**Homo sapiens PRELI domain containing protein 3A (PRELID3A) [Q96N28]**

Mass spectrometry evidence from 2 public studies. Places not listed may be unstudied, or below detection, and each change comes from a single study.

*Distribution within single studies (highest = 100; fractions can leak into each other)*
- Kasumi-10 cells 100, RCH-ACV cells 82, HAL-01 cells 80, MHH-CALL-2 cells 79, down to MOLT-17 cells 23

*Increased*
- human LNCaP cells; compound T (48 h) vs DMSO: 1.8-fold (n=3)
- human NCI-H660 cells; compound T (48 h) vs DMSO: 1.7-fold (n=3)
- human PC3 cells; compound T (48 h) vs DMSO: 2.5-fold (n=3)